**Cer 40:1**

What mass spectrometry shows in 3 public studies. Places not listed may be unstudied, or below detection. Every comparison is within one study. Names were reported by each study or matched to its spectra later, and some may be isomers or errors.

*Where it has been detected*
  blood plasma (Homo sapiens) — 1 study
  Hep3B cells (Homo sapiens) — 1 study
  lung airways (Mus musculus) — 1 study